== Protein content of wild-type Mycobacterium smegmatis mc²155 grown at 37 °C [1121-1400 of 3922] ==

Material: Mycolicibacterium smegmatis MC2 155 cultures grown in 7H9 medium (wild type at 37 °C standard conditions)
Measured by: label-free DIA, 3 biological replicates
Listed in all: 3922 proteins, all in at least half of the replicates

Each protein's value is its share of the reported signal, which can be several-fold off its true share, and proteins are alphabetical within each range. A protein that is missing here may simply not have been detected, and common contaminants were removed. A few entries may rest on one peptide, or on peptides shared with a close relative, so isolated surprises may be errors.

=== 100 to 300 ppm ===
symbol	protein_name
A0QVZ5	RNA polymerase sigma factor
aroE	Shikimate-5-dehydrogenase
cheR	CheR methyltransferase, SAM binding domain protein
cobK	Precorrin-6x reductase
cpfC	Coproporphyrin III ferrochelatase
dapE	Succinyl-diaminopimelate desuccinylase
dcd	dCTP deaminase, dUMP-forming
disA	DNA integrity scanning protein DisA
edd	Phosphogluconate dehydratase
fasR	HTH-type transcriptional activator FasR
folE	GTP cyclohydrolase 1
ftsY	Signal recognition particle receptor FtsY
gabD2	Putative succinate-semialdehyde dehydrogenase [NADP(+)]
gatC	Aspartyl/glutamyl-tRNA(Asn/Gln) amidotransferase subunit C
gatD	Cobyric acid synthase
glgB	1,4-alpha-glucan branching enzyme GlgB
gpsA	Glycerol-3-phosphate dehydrogenase
hflX	GTPase HflX
hisB	Imidazoleglycerol-phosphate dehydratase
hisI	Phosphoribosyl-AMP cyclohydrolase
hypD	Hydrogenase expression/formation protein HypD
kdc	Alpha-keto-acid decarboxylase
kshB	3-ketosteroid-9-alpha-monooxygenase, ferredoxin reductase component
mftC	Mycofactocin maturase MftC
mmpL3	Trehalose monomycolate exporter MmpL3
moaA	GTP 3',8-cyclase
mshB	1D-myo-inositol 2-acetamido-2-deoxy-alpha-D-glucopyranoside deacetylase
MSMEG_0002	6-phosphogluconate dehydrogenase, decarboxylating
MSMEG_0007	DUF3566 domain-containing protein
MSMEG_0049	Pirin domain protein
MSMEG_0069	Translation initiation factor IF-2 protein
MSMEG_0095	Putative S-adenosyl-L-methionine-dependent methyltransferase MSMEG_0095/MSMEI_0092
MSMEG_0100	Phosphotyrosine protein phosphatase ptpb
MSMEG_0146	Mosc domain protein
MSMEG_0220	Monoacylglycerol lipase
MSMEG_0369	DUF4194 domain-containing protein
MSMEG_0387	Rmt2 protein
MSMEG_0502	Glucosidase
MSMEG_0580	Acyl-CoA thioesterase
MSMEG_0637	Iron-sulfur binding oxidoreductase
MSMEG_0683	SnoaL-like domain-containing protein
MSMEG_0692	Molecular chaperone
MSMEG_0779	Short-chain dehydrogenase/reductase SDR
MSMEG_0806	Hydrolase
MSMEG_0866	DNA or RNA helicase of superfamily protein II
MSMEG_0867	Hydrolase
MSMEG_0877	Dihydrodipicolinate synthase
MSMEG_0938	DUF3109 family protein
MSMEG_0939	Ppx/GppA phosphatase family protein
MSMEG_0970	Phosphoglycerate mutase family protein
MSMEG_1001	Acetyltransferase, gnat family protein, putative
MSMEG_1039	Periplasmic binding protein
MSMEG_1077	Cell entry (Mce) related family protein
MSMEG_1090	Amidase
MSMEG_1546	Coenzyme B12-dependent glycerol dehydrogenase small subunit
MSMEG_1594	Enoyl-CoA hydratase
MSMEG_1835	TobH protein
MSMEG_1952	DNA helicase
MSMEG_2032	Pyridoxal phosphate homeostasis protein
MSMEG_2043	Transcriptional regulator, TetR family protein
MSMEG_2064	Two-component system response regulator
MSMEG_2069	Phosphotransferase enzyme family protein
MSMEG_2070	Acyl-CoA dehydrogenase family protein
MSMEG_2225	Transcriptional regulator, TetR family protein
MSMEG_2451	HAD-superfamily protein hydrolase, subfamily protein IIA
MSMEG_2468	L-carnitine dehydratase/bile acid-inducible protein F
MSMEG_2553	Transcriptional regulator, TetR family protein
MSMEG_2593	Gnat-family protein acetyltransferase
MSMEG_2746	Conserved hypothetical alanine and leucine rich protein
MSMEG_2754	DUF3039 domain-containing protein
MSMEG_2769	TrkB protein
MSMEG_2773	Putative RNA methyltransferase
MSMEG_2779	DUF3000 domain-containing protein
MSMEG_2800	NADPH-dependent fmn reductase
MSMEG_2974	Peptidyl-prolyl cis-trans isomerase
MSMEG_2983	Secreted protein
MSMEG_2999	Conserved protein
MSMEG_3079	Nucleotide-binding protein MSMEG_3079/MSMEI_3001
MSMEG_3107	O-ureido-D-serine cyclo-ligase
MSMEG_3263	Xylulose kinase
MSMEG_3380	Pyridoxamine 5'-phosphate oxidase-related, FMN-binding
MSMEG_3457	DoxD family protein/pyridine nucleotide-disulfide oxidoreductase
MSMEG_3538	Cyclopropane-fatty-acyl-phospholipid synthase 1
MSMEG_3569	EthD domain-containing protein
MSMEG_3595	Uncharacterized protein
MSMEG_3608	Acetyl-CoA acetyltransferase
MSMEG_3741	Segregation and condensation protein B
MSMEG_3768	Macrolide-transport ATP-binding protein abc transporter
MSMEG_3848	Carboxylic ester hydrolase
MSMEG_3888	Protein pafC
MSMEG_4083	Putative monooxygenase
MSMEG_4186	PAC2 family protein
MSMEG_4296	Protease
MSMEG_4303	Methyltransferase
MSMEG_4308	5'-nucleotidase
MSMEG_4362	Universal stress protein family protein
MSMEG_4563	Puromycin N-acetyltransferase
MSMEG_4633	Peptidase S9, prolyl oligopeptidase
MSMEG_4681	DUF1542 domain-containing protein
MSMEG_4685	Oxidoreductase
MSMEG_4686	Putative oxidoreductase YdbC
MSMEG_4705	Diacylglycerol O-acyltransferase
MSMEG_4775	Enoyl-CoA hydratase/isomerase family protein
MSMEG_4826	Putative acyl-CoA dehydrogenase
MSMEG_4908	Endo-type 6-aminohexanoate oligomer hydrolase
MSMEG_4948	Sua5/YciO/YrdC/YwlC family protein
MSMEG_4953	Putative transcriptional regulator
MSMEG_5006	Phosphohistidine phosphatase
MSMEG_5062	General stress protein 17M-like domain-containing protein
MSMEG_5440	Deoxyribonuclease
MSMEG_5454	Choloylglycine hydrolase, putative
MSMEG_5536	Intracellular chorismate mutase
MSMEG_5592	Luciferase-like domain-containing protein
MSMEG_5612	Amino-acid acetyltransferase
MSMEG_5726	Uncharacterized protein
MSMEG_5732	Monooxygenase
MSMEG_5835	KsdD-like steroid dehydrogenase MSMEG_5835
MSMEG_5873	Uncharacterized protein
MSMEG_5884	3-hydroxyisobutyrate dehydrogenase family protein
MSMEG_5935	ATP-dependent DNA helicase
MSMEG_5999	Short chain dehydrogenase
MSMEG_6036	Biphenyl-2,3-diol 1,2-dioxygenase
MSMEG_6126	D-isomer specific 2-hydroxyacid dehydrogenase
MSMEG_6150	4-carboxymuconolactone decarboxylase
MSMEG_6236	Two-component system, regulatory protein
MSMEG_6265	Transcriptional regulator
MSMEG_6289	Trypsin
MSMEG_6307	Glutamine-binding periplasmic protein/glutamine transport system permease protein
MSMEG_6309	ABC transporter, ATP-binding protein
MSMEG_6330	Prephenate dehydrogenase
MSMEG_6486	Oxidoreductase, FAD/FMN-binding
MSMEG_6519	Pyridoxamine 5'-phosphate oxidase family protein
MSMEG_6537	Transcriptional regulator, TetR family protein
MSMEG_6602	Oxidoreductase
MSMEG_6616	S-(Hydroxymethyl)glutathione dehydrogenase
MSMEG_6628	Transcriptional regulator, TetR family protein
MSMEG_6730	Putative oxidoreductase YdbC
MSMEG_6743	Lactoylglutathione lyase
MSMEG_6822	Beta-lactamase
MSMEG_6892	Replicative DNA helicase
mtf2	Fatty-acid O-methyltransferase
murF	UDP-N-acetylmuramoyl-tripeptide--D-alanyl-D-alanine ligase
nagA	N-acetylglucosamine-6-phosphate deacetylase
pcrA	ATP-dependent DNA helicase
pknB	Serine/threonine-protein kinase PknB
pntA	NAD(P) transhydrogenase, alpha subunit
pta	Phosphate acetyltransferase
recF	DNA replication and repair protein RecF
sdaA	L-serine ammonia-lyase
sepF	Cell division protein SepF
tesB	Acyl-CoA thioesterase II
topoN	Topoisomerase subunit TopoN
treS	Trehalose synthase/amylase TreS
whiB2	Transcriptional regulator WhiB2
xth	Exodeoxyribonuclease III

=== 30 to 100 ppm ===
gene	protein
cobG	Precorrin-3B synthase
cobT	Nicotinate-nucleotide--dimethylbenzimidazole phosphoribosyltransferase
derI2	D-erythrulose-4-phosphate isomerase 2
eccB1	ESX-1 secretion system ATPase EccB1
eutC	Ethanolamine ammonia-lyase light chain
fadD19	Medium/long-chain-fatty-acid--CoA/3-oxocholest-4-en-26-oate--CoA ligase
fhaB	FHA domain-containing protein FhaB
gcl	Glyoxylate carboligase
glfT1	Galactofuranosyltransferase GlfT1
glgM	Alpha-maltose-1-phosphate synthase
glnE	Bifunctional glutamine synthetase adenylyltransferase/adenylyl-removing enzyme
hisF	Imidazole glycerol phosphate synthase subunit HisF
hrcA	Heat-inducible transcription repressor HrcA
hutH	Histidine ammonia-lyase
hypE	Hydrogenase expression/formation protein HypE
lipA	Lipoyl synthase
mnmA	tRNA-specific 2-thiouridylase MnmA
mntH	Divalent metal cation transporter MntH
mshA	D-inositol 3-phosphate glycosyltransferase
MSMEG_0050	Cell wall synthesis protein Wag31
MSMEG_0071	ESX-1 secretion-associated protein EspK
MSMEG_0121	Rhamnolipids biosynthesis 3-oxoacyl-[acyl-carrier-protein] reductase
MSMEG_0129	Cyclase/dehydrase family protein
MSMEG_0215	YhhW family protein
MSMEG_0231	Thiamine-binding protein domain-containing protein
MSMEG_0336	Uncharacterized protein
MSMEG_0356	Acetyltransferase
MSMEG_0368	Alanine and proline rich protein
MSMEG_0392	Putative glycosyl transferase
MSMEG_0435	Allophanate hydrolase subunit 2
MSMEG_0436	Allophanate hydrolase subunit 1
MSMEG_0593	LUD domain-containing protein
MSMEG_0782	Aminotransferase class-III
MSMEG_0918	Transcriptional regulator, XRE family protein
MSMEG_1188	DUF7159 domain-containing protein
MSMEG_1247	DUF3320 domain-containing protein
MSMEG_1356	DinB superfamily protein
MSMEG_1479	Putative S-adenosyl-L-methionine-dependent methyltransferase MSMEG_1479/MSMEI_1443
MSMEG_1482	Putative S-adenosyl-L-methionine-dependent methyltransferase MSMEG_1482/MSMEI_1446
MSMEG_1515	Two-component sensor histidine kinase
MSMEG_1566	Oxidoreductase
MSMEG_1604	FAD dependent oxidoreductase
MSMEG_1621	Pyrimidine-specific ribonucleoside hydrolase RihA
MSMEG_1675	Pyrimidine-nucleoside phosphorylase
MSMEG_1695	Phosphoglucomutase/phosphomannomutase
MSMEG_1826	dTDP-RhA:a-D-GlcNAc-diphosphoryl polyprenol, a-3-L-rhamnosyl transferase
MSMEG_1884	Uncharacterized protein
MSMEG_1926	Phosphoglycerate mutase family protein
MSMEG_1931	Ferritin-like domain-containing protein
MSMEG_2072	3-hydroxy-3-methylglutaryl-CoA lyase
MSMEG_2125	Glycerol operon regulatory protein
MSMEG_2349	Glycosyl hydrolase, family protein 57
MSMEG_2350	Probable S-adenosylmethionine-dependent methyltransferase MSMEG_2350/MSMEI_2290
MSMEG_2529	Glyoxylate reductase
MSMEG_2597	Aldehyde dehydrogenase
MSMEG_2598	Short chain dehydrogenase
MSMEG_2615	Chelatase
MSMEG_2651	Alkanesulfonate monooxygenase family protein
MSMEG_2700	DUF3046 domain-containing protein
MSMEG_2919	2-dehydropantoate 2-reductase
MSMEG_2923	Dehydrogenase/reductase SDR family protein member 1
MSMEG_2932	HIT family protein hydrolase
MSMEG_3173	L-asparaginase
MSMEG_3214	Restriction endonuclease
MSMEG_3226	Glutamate synthase, NADH/nadph, small subunit
MSMEG_3356	Deazaflavin-dependent nitroreductase family protein
MSMEG_3359	Cis-3-chloroacrylic acid dehalogenase, putative
MSMEG_3471	GTP cyclohydrolase
MSMEG_3477	Possible inv protein
MSMEG_3494	Putative secreted protein
MSMEG_3506	Putative amino acid decarboxylase, Pyridoxal-dependent protein
MSMEG_3580	Antigen 85-C
MSMEG_3594	Anthranilate dioxygenase reductase
MSMEG_3604	Sorbitol utilization protein SOU2
MSMEG_3662	Mannose-binding lectin
MSMEG_3829	Esterase
MSMEG_3863	Pyridoxamine 5'-phosphate oxidase family protein
MSMEG_3873	Cobalamin biosynthesis protein cobIJ
MSMEG_3906	tRNA (adenine(58)-N(1))-methyltransferase TrmI
MSMEG_3908	Thioesterase
MSMEG_3932	14 kDa antigen
MSMEG_4118	Acyl-CoA dehydrogenase
MSMEG_4337	Beta-lactamase
MSMEG_4487	Ferric uptake regulation protein
MSMEG_4652	D-oliose 4-ketoreductase
MSMEG_4704	Acyltransferase family protein
MSMEG_4832	Acyl-CoA dehydrogenase
MSMEG_4907	Mov34/MPN/PAD-1 family protein
MSMEG_4969	Two-component system response regulator
MSMEG_5002	YhaN AAA domain-containing protein
MSMEG_5016	Conserved domain protein
MSMEG_5064	Malyl-CoA lyase
MSMEG_5164	Zinc-type alcohol dehydrogenase-like protein
MSMEG_5184	Alpha-methylacyl-CoA racemase, putative
MSMEG_5267	Glutaryl-CoA dehydrogenase
MSMEG_5414	Septum formation initiator subfamily protein, putative
MSMEG_5430	Retinol dehydrogenase 13
MSMEG_5642	Acetyl-coenzyme a carboxylase carboxyl transferase
MSMEG_5666	DUF2630 domain-containing protein
MSMEG_5677	Mycothiol-dependent maleylpyruvate isomerase metal-binding domain-containing protein
MSMEG_5695	Glutathione S-transferase
MSMEG_6001	Enoyl-CoA hydratase
MSMEG_6192	DUF4177 domain-containing protein
MSMEG_6239	1,3-propanediol dehydrogenase
MSMEG_6273	Integral membrane protein
MSMEG_6373	3-keto-5-aminohexanoate cleavage enzyme
MSMEG_6399	Antigen 85-C
MSMEG_6687	Aldehyde dehydrogenase, thermostable
MSMEG_6690	Glutamine amidotransferase class-I
MSMEG_6903	Transcriptional regulator, PadR family protein
MSMEG_6916	Short chain dehydrogenase
murD	UDP-N-acetylmuramoylalanine--D-glutamate ligase
nadB	L-aspartate oxidase
pdxT	Pyridoxal 5'-phosphate synthase subunit PdxT
pstS	Phosphate-binding protein PstS
pyrF	Orotidine 5'-phosphate decarboxylase
recR	Recombination protein RecR
ribD	Riboflavin biosynthesis protein RibD
ribH	6,7-dimethyl-8-ribityllumazine synthase
rlmN	Probable dual-specificity RNA methyltransferase RlmN
rmlC	dTDP-4-dehydrorhamnose 3,5-epimerase
sir2	NAD-dependent protein deacylase Sir2
treZ	Malto-oligosyltrehalose trehalohydrolase
ttfA	Trehalose monomycolate transport factor A
ybaK	Cys-tRNA(Pro)/Cys-tRNA(Cys) deacylase